# Sugars in 24-hour spent medium of gut Bacteroidales and Escherichia coli cultures grown in a malnutrition-mimicking medium

Human intestinal isolates of Bacteroidales (Bacteroides fragilis, B. vulgatus, B. ovatus, B. dorei and Parabacteroides distasonis) and two Escherichia coli strains were grown anaerobically in MAL-M. This medium models an undernourished diet that is low in protein and iron. Cultures were a Bacteroidales mix, an E. coli mix, all seven strains together, or B. ovatus alone, and cell-free supernatants were taken after 24 hours. Bacteroidales can break down complex dietary and mucin glycans, releasing simple sugars that other gut bacteria such as Enterobacteriaceae can use; a targeted LC-MS panel of small sugars was measured in the spent medium.

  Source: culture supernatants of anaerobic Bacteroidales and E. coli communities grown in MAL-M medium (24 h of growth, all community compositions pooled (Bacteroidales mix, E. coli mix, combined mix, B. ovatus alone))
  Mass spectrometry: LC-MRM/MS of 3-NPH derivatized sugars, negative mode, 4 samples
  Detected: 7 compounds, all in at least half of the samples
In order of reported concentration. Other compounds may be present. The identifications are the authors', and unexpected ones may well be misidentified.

Glucose; Maltose; Xylose; Ribulose; Ribose; Xylulose; Rhamnose: detected in 2 of 4.

Glucose has the largest share among the listed sugars, ahead of maltose and the pentoses xylose, ribulose and ribose. Rhamnose has a much smaller share. They average four different community compositions, so they describe spent medium in general rather than any single community, and they combine sugars left over from the medium with those released or spared by the bacteria.